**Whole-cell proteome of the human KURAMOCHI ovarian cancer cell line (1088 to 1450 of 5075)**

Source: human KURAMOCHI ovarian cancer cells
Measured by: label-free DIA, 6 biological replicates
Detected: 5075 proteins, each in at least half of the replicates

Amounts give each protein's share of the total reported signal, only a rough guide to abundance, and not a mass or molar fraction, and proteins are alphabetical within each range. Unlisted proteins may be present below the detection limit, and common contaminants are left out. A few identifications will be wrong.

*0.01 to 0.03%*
gene	protein id	description
AAK1	Q2M2I8	AP2-associated protein kinase 1
AAMDC	Q9H7C9	Mth938 domain-containing protein
AASDHPPT	Q9NRN7	L-aminoadipate-semialdehyde dehydrogenase-phosphopantetheinyl transferase
ABCB7	O75027	Iron-sulfur clusters transporter ABCB7, mitochondrial
ABCD3	P28288	ATP-binding cassette sub-family D member 3
ABHD11	Q8NFV4	sn-1-specific diacylglycerol lipase ABHD11
ACAA2	P42765	3-ketoacyl-CoA thiolase, mitochondrial
ACOT9	Q9Y305	Acyl-coenzyme A thioesterase 9, mitochondrial
ACTL6A	O96019	Actin-like protein 6A
ADD1	P35611	Alpha-adducin
ADPRS	Q9NX46	ADP-ribosylhydrolase ARH3
ADRM1	Q16186	Proteasomal ubiquitin receptor ADRM1
ADSL	P30566	Adenylosuccinate lyase
AFG3L2	Q9Y4W6	Mitochondrial inner membrane m-AAA protease component AFG3L2
AHSA1	O95433	Activator of 90 kDa heat shock protein ATPase homolog 1
AIMP1	Q12904	Aminoacyl tRNA synthase complex-interacting multifunctional protein 1
AIP	O00170	AH receptor-interacting protein
ALDH16A1	Q8IZ83	Aldehyde dehydrogenase family 16 member A1
ALDH3A2	P51648	Aldehyde dehydrogenase family 3 member A2
ALDH4A1	P30038	Delta-1-pyrroline-5-carboxylate dehydrogenase, mitochondrial
APOE	P02649	Apolipoprotein E
APOO	Q9BUR5	MICOS complex subunit MIC26
ARHGEF2	Q92974	Rho guanine nucleotide exchange factor 2
ARL1	P40616	ADP-ribosylation factor-like protein 1
ARL3	P36405	ADP-ribosylation factor-like protein 3
ARL8B	Q9NVJ2	ADP-ribosylation factor-like protein 8B
ARPC5L	Q9BPX5	Actin-related protein 2/3 complex subunit 5-like protein
ASRGL1	Q7L266	Isoaspartyl peptidase/L-asparaginase
ATP5MK	Q96IX5	ATP synthase F(0) complex subunit k, mitochondrial
ATP6V1A	P38606	V-type proton ATPase catalytic subunit A
ATP6V1E1	P36543	V-type proton ATPase subunit E 1
ATXN10	Q9UBB4	Ataxin-10
BAG2	O95816	BAG family molecular chaperone regulator 2
BAG6	P46379	Large proline-rich protein BAG6
BAIAP2	Q9UQB8	BAR/IMD domain-containing adapter protein 2
BASP1	P80723	Brain acid soluble protein 1
BLMH	Q13867	Bleomycin hydrolase
BLVRA	P53004	Biliverdin reductase A
BROX	Q5VW32	BRO1 domain-containing protein BROX
C11orf54	Q9H0W9	Ester hydrolase C11orf54
C8orf82	Q6P1X6	UPF0598 protein C8orf82
CAPRIN1	Q14444	Caprin-1
CAPZA2	P47755	F-actin-capping protein subunit alpha-2
CARHSP1	Q9Y2V2	Calcium-regulated heat-stable protein 1
CBX1	P83916	Chromobox protein homolog 1
CBX5	P45973	Chromobox protein homolog 5
CCDC6	Q16204	Coiled-coil domain-containing protein 6
CCDC9	Q9Y3X0	Coiled-coil domain-containing protein 9
CCN2	P29279	CCN family member 2
CD109	Q6YHK3	CD109 antigen
CDC37	Q16543	Hsp90 co-chaperone Cdc37
CDC42	P60953	Cell division control protein 42 homolog
CDC42BPB	Q9Y5S2	Serine/threonine-protein kinase MRCK beta
CDKN2A	P42771	Cyclin-dependent kinase inhibitor 2A
CHERP	Q8IWX8	Calcium homeostasis endoplasmic reticulum protein
CHMP5	Q9NZZ3	Charged multivesicular body protein 5
CIRBP	Q14011	Cold-inducible RNA-binding protein
CLNS1A	P54105	Methylosome subunit pICln
CLTB	P09497	Clathrin light chain B
CNOT1	A5YKK6	CCR4-NOT transcription complex subunit 1
CNP	P09543	2',3'-cyclic-nucleotide 3'-phosphodiesterase
COPS4	Q9BT78	COP9 signalosome complex subunit 4
CPSF6	Q16630	Cleavage and polyadenylation specificity factor subunit 6
CRK	P46108	Adapter molecule crk
CRKL	P46109	Crk-like protein
CSDE1	O75534	Cold shock domain-containing protein E1
CSNK2B	P67870	Casein kinase II subunit beta
CSRP2	Q16527	Cysteine and glycine-rich protein 2
CTNNA2/CTNNA1	P26232	Catenin alpha-2
CTSB	P07858	Cathepsin B
CTSZ	Q9UBR2	Cathepsin Z
CUL1	Q13616	Cullin-1
CYB5B	O43169	Cytochrome b5 type B
CYCS	P99999	Cytochrome c
CZIB	Q9NWV4	CXXC motif containing zinc binding protein
DARS2	Q6PI48	Aspartate--tRNA ligase, mitochondrial
DAZAP1	Q96EP5	DAZ-associated protein 1
DBNL	Q9UJU6	Drebrin-like protein
DDX19A/DDX19B	Q9NUU7	ATP-dependent RNA helicase DDX19A
DDX39B	Q13838	Spliceosome RNA helicase DDX39B
DDX46	Q7L014	Probable ATP-dependent RNA helicase DDX46
DENR	O43583	Density-regulated protein
DIABLO	Q9NR28	Diablo IAP-binding mitochondrial protein
DNAJB4	Q9UDY4	DnaJ homolog subfamily B member 4
DNAJC2	Q99543	DnaJ homolog subfamily C member 2
DNAJC3	Q13217	DnaJ homolog subfamily C member 3
DNPH1	O43598	5-hydroxymethyl-dUMP N-hydrolase
DPM1	O60762	Dolichol-phosphate mannosyltransferase subunit 1
DPP3	Q9NY33	Dipeptidyl peptidase 3
EDF1	O60869	Endothelial differentiation-related factor 1
EFTUD2	Q15029	116 kDa U5 small nuclear ribonucleoprotein component
EHD4	Q9H223	EH domain-containing protein 4
EIF2A	Q9BY44	Eukaryotic translation initiation factor 2A
EIF2S2	P20042	Eukaryotic translation initiation factor 2 subunit 2
EIF3D	O15371	Eukaryotic translation initiation factor 3 subunit D
EIF3G	O75821	Eukaryotic translation initiation factor 3 subunit G
EIF3I	Q13347	Eukaryotic translation initiation factor 3 subunit I
EIF3L	Q9Y262	Eukaryotic translation initiation factor 3 subunit L
EIF3M	Q7L2H7	Eukaryotic translation initiation factor 3 subunit M
EIF4E	P06730	Eukaryotic translation initiation factor 4E
EIF4G3	O43432	Eukaryotic translation initiation factor 4 gamma 3
EPHA2	P29317	Ephrin type-A receptor 2
ERLIN2	O94905	Erlin-2
ERMP1	Q7Z2K6	Endoplasmic reticulum metallopeptidase 1
F11R	Q9Y624	Junctional adhesion molecule A
FAM3C	Q92520	Protein FAM3C
FAM98B	Q52LJ0	Protein FAM98B
FDPS	P14324	Farnesyl pyrophosphate synthase
FDXR	P22570	NADPH:adrenodoxin oxidoreductase, mitochondrial
FHL3	Q13643	Four and a half LIM domains protein 3
FKBP9	O95302	Peptidyl-prolyl cis-trans isomerase FKBP9
FUBP3	Q96I24	Far upstream element-binding protein 3
GALE	Q14376	UDP-glucose 4-epimerase
GAPVD1	Q14C86	GTPase-activating protein and VPS9 domain-containing protein 1
GAR1	Q9NY12	H/ACA ribonucleoprotein complex subunit 1
GATD3	P0DPI2	Glutamine amidotransferase-like class 1 domain-containing protein 3, mitochondrial
GCDH	Q92947	Glutaryl-CoA dehydrogenase, mitochondrial
GCLM	P48507	Glutamate--cysteine ligase regulatory subunit
GCN1	Q92616	Stalled ribosome sensor GCN1
GDI1	P31150	Rab GDP dissociation inhibitor alpha
GHITM	Q9H3K2	Growth hormone-inducible transmembrane protein
GLIPR2	Q9H4G4	Golgi-associated plant pathogenesis-related protein 1
GNA13	Q14344	Guanine nucleotide-binding protein subunit alpha-13
GNAI1	P63096	Guanine nucleotide-binding protein G(i) subunit alpha-1
GNB2	P62879	Guanine nucleotide-binding protein G(I)/G(S)/G(T) subunit beta-2
GNL3	Q9BVP2	Guanine nucleotide-binding protein-like 3
GPAA1	O43292	GPI-anchor transamidase component GPAA1
GRHPR	Q9UBQ7	Glyoxylate reductase/hydroxypyruvate reductase
HACD3	Q9P035	Very-long-chain (3R)-3-hydroxyacyl-CoA dehydratase 3
HAGH	Q16775	Hydroxyacylglutathione hydrolase, mitochondrial
HCFC1	P51610	Host cell factor 1
HIBADH	P31937	3-hydroxyisobutyrate dehydrogenase, mitochondrial
HK1	P19367	Hexokinase-1
HMGB3	O15347	High mobility group protein B3
HNRNPH3	P31942	Heterogeneous nuclear ribonucleoprotein H3
HPRT1	P00492	Hypoxanthine-guanine phosphoribosyltransferase
HSD17B4	P51659	Peroxisomal multifunctional enzyme type 2
IGF2BP2	Q9Y6M1	Insulin-like growth factor 2 mRNA-binding protein 2
IMPDH2	P12268	Inosine-5'-monophosphate dehydrogenase 2
INF2	Q27J81	Inverted formin-2
ITGB5	P18084	Integrin beta-5
KIAA0319L	Q8IZA0	Dyslexia-associated protein KIAA0319-like protein
KIAA1217	Q5T5P2	Sickle tail protein homolog
KLRG2	A4D1S0	Killer cell lectin-like receptor subfamily G member 2
LANCL1	O43813	Glutathione S-transferase LANCL1
LETM1	O95202	Mitochondrial proton/calcium exchanger protein
LMCD1	Q9NZU5	LIM and cysteine-rich domains protein 1
LSM8	O95777	U6 snRNA-associated Sm-like protein LSm8
LSS	P48449	Lanosterol synthase
LUC7L2	Q9Y383	Putative RNA-binding protein Luc7-like 2
MAD2L1	Q13257	Mitotic spindle assembly checkpoint protein MAD2A
MAIP1	Q8WWC4	m-AAA protease-interacting protein 1, mitochondrial
MAPK3	P27361	Mitogen-activated protein kinase 3
MARCKSL1	P49006	MARCKS-related protein
MARS1	P56192	Methionine--tRNA ligase, cytoplasmic
MAT2B	Q9NZL9	Methionine adenosyltransferase 2 subunit beta
MAVS	Q7Z434	Mitochondrial antiviral-signaling protein
MCM5	P33992	DNA replication licensing factor MCM5
MCM6	Q14566	DNA replication licensing factor MCM6
MGST1	P10620	Microsomal glutathione S-transferase 1
MGST3	O14880	Glutathione S-transferase 3, mitochondrial
MLEC	Q14165	Malectin
MOB4	Q9Y3A3	MOB-like protein phocein
MPST	P25325	3-mercaptopyruvate sulfurtransferase
MRPL17	Q9NRX2	Large ribosomal subunit protein bL17m
MRPL18	Q9H0U6	Large ribosomal subunit protein uL18m
MRPL24	Q96A35	Large ribosomal subunit protein uL24m
MRPL41	Q8IXM3	Large ribosomal subunit protein mL41
MRPL45	Q9BRJ2	Large ribosomal subunit protein mL45
MRPL47	Q9HD33	Large ribosomal subunit protein uL29m
MRPS24	Q96EL2	Small ribosomal subunit protein uS3m
MSH6	P52701	DNA mismatch repair protein Msh6
MTCH1	Q9NZJ7	Mitochondrial carrier homolog 1
MTHFD1L	Q6UB35	Monofunctional C1-tetrahydrofolate synthase, mitochondrial
MYO1B	O43795	Unconventional myosin-Ib
MYO1D	O94832	Unconventional myosin-Id
NCBP1	Q09161	Nuclear cap-binding protein subunit 1
NCKAP1	Q9Y2A7	Nck-associated protein 1
NDRG2	Q9UN36	Protein NDRG2
NDUFA4	O00483	Cytochrome c oxidase subunit NDUFA4
NDUFB9	Q9Y6M9	NADH dehydrogenase [ubiquinone] 1 beta subcomplex subunit 9
NDUFS1	P28331	NADH-ubiquinone oxidoreductase 75 kDa subunit, mitochondrial
NDUFV2	P19404	NADH dehydrogenase [ubiquinone] flavoprotein 2, mitochondrial
NEU1	Q99519	Sialidase-1
NIBAN2	Q96TA1	Protein Niban 2
NIF3L1	Q9GZT8	NIF3-like protein 1
NIT2	Q9NQR4	Omega-amidase NIT2
NMT1	P30419	Glycylpeptide N-tetradecanoyltransferase 1
NOP56	O00567	Nucleolar protein 56
NPTN	Q9Y639	Neuroplastin
NRDC	O43847	Nardilysin
NSUN2	Q08J23	RNA cytosine C(5)-methyltransferase NSUN2
NUP155	O75694	Nuclear pore complex protein Nup155
NUP205	Q92621	Nuclear pore complex protein Nup205
NUP214	P35658	Nuclear pore complex protein Nup214
NUP85	Q9BW27	Nuclear pore complex protein Nup85
NUTF2	P61970	Nuclear transport factor 2
OPA1	O60313	Dynamin-like GTPase OPA1, mitochondrial
OSTC	Q9NRP0	Oligosaccharyltransferase complex subunit OSTC
P3H1	Q32P28	Prolyl 3-hydroxylase 1
P4HA2	O15460	Prolyl 4-hydroxylase subunit alpha-2
PAIP1	Q9H074	Polyadenylate-binding protein-interacting protein 1
PANK4	Q9NVE7	4'-phosphopantetheine phosphatase
PAPSS1	O43252	Bifunctional 3'-phosphoadenosine 5'-phosphosulfate synthase 1
PCYOX1	Q9UHG3	Prenylcysteine oxidase 1
PCYT1A	P49585	Choline-phosphate cytidylyltransferase A
PDCD4	Q53EL6	Programmed cell death protein 4
PDCD5	O14737	Programmed cell death protein 5
PEX14	O75381	Peroxisomal membrane protein PEX14
PFDN1	O60925	Prefoldin subunit 1
PFDN5	Q99471	Prefoldin subunit 5
PFKP	Q01813	ATP-dependent 6-phosphofructokinase, platelet type
PGRMC2	O15173	Membrane-associated progesterone receptor component 2
PIK3C2A	O00443	Phosphatidylinositol 4-phosphate 3-kinase C2 domain-containing subunit alpha
PIN1	Q13526	Peptidyl-prolyl cis-trans isomerase NIMA-interacting 1
PMPCA	Q10713	Mitochondrial-processing peptidase subunit alpha
PNPO	Q9NVS9	Pyridoxine-5'-phosphate oxidase
PNPT1	Q8TCS8	Polyribonucleotide nucleotidyltransferase 1, mitochondrial
PPAT	Q06203	Amidophosphoribosyltransferase
PPFIBP1	Q86W92	Liprin-beta-1
PPIH	O43447	Peptidyl-prolyl cis-trans isomerase H
PPP1R14B	Q96C90	Protein phosphatase 1 regulatory subunit 14B
PPP3CA	Q08209	Protein phosphatase 3 catalytic subunit alpha
PPP3CB/PPP3CA	P16298	Serine/threonine-protein phosphatase 2B catalytic subunit beta isoform
PRAF2	O60831	PRA1 family protein 2
PRKAA1	Q13131	5'-AMP-activated protein kinase catalytic subunit alpha-1
PRKAR1A	P10644	cAMP-dependent protein kinase type I-alpha regulatory subunit
PRPF19	Q9UMS4	Pre-mRNA-processing factor 19
PRPF6	O94906	Pre-mRNA-processing factor 6
PRPF8	Q6P2Q9	Pre-mRNA-processing-splicing factor 8
PRRC2C	Q9Y520	Protein PRRC2C
PSMB3	P49720	Proteasome subunit beta type-3
PSMC3	P17980	26S proteasome regulatory subunit 6A
PSMC5	P62195	26S proteasome regulatory subunit 8
PSMD13	Q9UNM6	26S proteasome non-ATPase regulatory subunit 13
PSMD3	O43242	26S proteasome non-ATPase regulatory subunit 3
PSMD6	Q15008	26S proteasome non-ATPase regulatory subunit 6
PSMD7	P51665	26S proteasome non-ATPase regulatory subunit 7
PSPH	P78330	Phosphoserine phosphatase
PTGFRN	Q9P2B2	Prostaglandin F2 receptor negative regulator
PTPN23	Q9H3S7	Tyrosine-protein phosphatase non-receptor type 23
PURA	Q00577	Transcriptional activator protein Pur-alpha
PYCR1	P32322	Pyrroline-5-carboxylate reductase 1, mitochondrial
PYCR2	Q96C36	Pyrroline-5-carboxylate reductase 2
PYGB	P11216	Glycogen phosphorylase, brain form
QKI	Q96PU8	KH domain-containing RNA-binding protein QKI
QSOX1	O00391	Sulfhydryl oxidase 1
RAB4A	P20338	Ras-related protein Rab-4A
RAE1	P78406	mRNA export factor RAE1
RANGAP1	P46060	Ran GTPase-activating protein 1
RAP1GDS1	P52306	Rap1 GTPase-GDP dissociation stimulator 1
RBM47	A0AV96	RNA-binding protein 47
RBMS2	Q15434	RNA-binding motif, single-stranded-interacting protein 2
RBX1	P62877	E3 ubiquitin-protein ligase RBX1
RECQL	P46063	ATP-dependent DNA helicase Q1
RHOA	P61586	Transforming protein RhoA
RPA3	P35244	Replication protein A 14 kDa subunit
RPRD1B	Q9NQG5	Regulation of nuclear pre-mRNA domain-containing protein 1B
RPS24	P62847	Small ribosomal subunit protein eS24
RRAGA	Q7L523	Ras-related GTP-binding protein A
RTRAF	Q9Y224	RNA transcription, translation and transport factor protein
S100A1	P23297	Protein S100-A1
SAFB2	Q14151	Scaffold attachment factor B2
SDC2	P34741	Syndecan-2
SEC24D	O94855	Protein transport protein Sec24D
SEPTIN10	Q9P0V9	Septin-10
SEPTIN8	Q92599	Septin-8
SF3A1	Q15459	Splicing factor 3A subunit 1
SFXN1	Q9H9B4	Sideroflexin-1
SGTA	O43765	Small glutamine-rich tetratricopeptide repeat-containing protein alpha
SLC3A2	P08195	Amino acid transporter heavy chain SLC3A2
SMARCA5	O60264	SWI/SNF-related matrix-associated actin-dependent regulator of chromatin subfamily A member 5
SNRNP200	O75643	U5 small nuclear ribonucleoprotein 200 kDa helicase
SNRPA	P09012	U1 small nuclear ribonucleoprotein A
SNRPB2	P08579	U2 small nuclear ribonucleoprotein B''
SNRPF	P62306	Small nuclear ribonucleoprotein F
SNX12	Q9UMY4	Sorting nexin-12
SNX2	O60749	Sorting nexin-2
SNX3	O60493	Sorting nexin-3
SPART	Q8N0X7	Spartin
SPATS2L	Q9NUQ6	SPATS2-like protein
SPON1	Q9HCB6	Spondin-1
SRSF11	Q05519	Serine/arginine-rich splicing factor 11
SRSF2	Q01130	Serine/arginine-rich splicing factor 2
SRSF9	Q13242	Serine/arginine-rich splicing factor 9
STAT3	P40763	Signal transducer and activator of transcription 3
STK25/STK26	O00506	Serine/threonine-protein kinase 25
STRAP	Q9Y3F4	Serine-threonine kinase receptor-associated protein
STX12	Q86Y82	Syntaxin-12
SUCLG2	Q96I99	Succinate--CoA ligase [GDP-forming] subunit beta, mitochondrial
SUGT1	Q9Y2Z0	Protein SGT1 homolog
SUPT5H	O00267	Transcription elongation factor SPT5
TAPBP	O15533	Tapasin
TCERG1	O14776	Transcription elongation regulator 1
TM7SF2	O76062	Delta(14)-sterol reductase TM7SF2
TM9SF3	Q9HD45	Transmembrane 9 superfamily member 3
TMED7	Q9Y3B3	Transmembrane emp24 domain-containing protein 7
TMEM263	Q8WUH6	Transmembrane protein 263
TMEM43	Q9BTV4	Transmembrane protein 43
TMEM97	Q5BJF2	Sigma intracellular receptor 2
TOM1L2	Q6ZVM7	TOM1-like protein 2
TOP2A	P11388	DNA topoisomerase 2-alpha
TOR1AIP1	Q5JTV8	Torsin-1A-interacting protein 1
TPD52L1	Q16890	Tumor protein D53
TPMT	P51580	Thiopurine S-methyltransferase
TPP1	O14773	Tripeptidyl-peptidase 1
TRAPPC3	O43617	Trafficking protein particle complex subunit 3
TRMT112	Q9UI30	Multifunctional methyltransferase subunit TRM112-like protein
TTC1	Q99614	Tetratricopeptide repeat protein 1
UBE2D3/UBE2D2	P61077	Ubiquitin-conjugating enzyme E2 D3
UBTF	P17480	Nucleolar transcription factor 1
UBXN1	Q04323	UBX domain-containing protein 1
UFM1	P61960	Ubiquitin-fold modifier 1
UMPS	P11172	Uridine 5'-monophosphate synthase
UPF1	Q92900	Regulator of nonsense transcripts 1
UQCC1	Q9NVA1	Ubiquinol-cytochrome c reductase complex assembly factor 1
UQCRQ	O14949	Cytochrome b-c1 complex subunit 8
VAPB	O95292	Vesicle-associated membrane protein-associated protein B/C
VMA21	Q3ZAQ7	Vacuolar ATPase assembly integral membrane protein VMA21
WASF2	Q9Y6W5	Actin-binding protein WASF2
WDR18	Q9BV38	WD repeat-containing protein 18
WDR70	Q9NW82	WD repeat-containing protein 70
XRCC1	P18887	DNA repair protein XRCC1
ZC3H11A	O75152	Zinc finger CCCH domain-containing protein 11A
ZC3HAV1	Q7Z2W4	Zinc finger CCCH-type antiviral protein 1
ZFPL1	O95159	Zinc finger protein-like 1
ZNF207	O43670	BUB3-interacting and GLEBS motif-containing protein ZNF207

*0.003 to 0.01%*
gene	accession	protein
ABHD14B	Q96IU4	Putative protein-lysine deacylase ABHD14B
ADAR	P55265	Double-stranded RNA-specific adenosine deaminase
ARMT1	Q9H993	Damage-control phosphatase ARMT1
BCAT2	O15382	Branched-chain-amino-acid aminotransferase, mitochondrial
CCS	O14618	Copper chaperone for superoxide dismutase
COLGALT1	Q8NBJ5	Procollagen galactosyltransferase 1
CUL2	Q13617	Cullin-2
DDX21	Q9NR30	Nucleolar RNA helicase 2
DDX42	Q86XP3	ATP-dependent RNA helicase DDX42
EEF1E1	O43324	Eukaryotic translation elongation factor 1 epsilon-1
ESYT1	Q9BSJ8	Extended synaptotagmin-1
HEXB	P07686	Beta-hexosaminidase subunit beta
JUP	P14923	Junction plakoglobin
KTN1	Q86UP2	Kinectin
LCP1/PLS3	P13796	Plastin-2
MYDGF	Q969H8	Myeloid-derived growth factor
NARS1	O43776	Asparagine--tRNA ligase, cytoplasmic
NAT10	Q9H0A0	RNA cytidine acetyltransferase
NEXN	Q0ZGT2	Nexilin
NIPBL	Q6KC79	Nipped-B-like protein
PACSIN2	Q9UNF0	Protein kinase C and casein kinase substrate in neurons protein 2
PC	P11498	Pyruvate carboxylase, mitochondrial
PDIA5	Q14554	Protein disulfide-isomerase A5
PDXDC1	Q6P996	Pyridoxal-dependent decarboxylase domain-containing protein 1
PGM2	Q96G03	Phosphopentomutase
PHPT1	Q9NRX4	14 kDa phosphohistidine phosphatase
PITRM1	Q5JRX3	Presequence protease, mitochondrial
PUS7	Q96PZ0	Pseudouridylate synthase 7 homolog
RBM8A	Q9Y5S9	RNA-binding protein 8A
SLC1A5	Q15758	Neutral amino acid transporter B(0)
SRRT	Q9BXP5	Serrate RNA effector molecule homolog
SRSF6	Q13247	Serine/arginine-rich splicing factor 6
TMED10	P49755	Transmembrane emp24 domain-containing protein 10
TWF2	Q6IBS0	Twinfilin-2
VPS25	Q9BRG1	Vacuolar protein-sorting-associated protein 25
ZC3H18	Q86VM9	Zinc finger CCCH domain-containing protein 18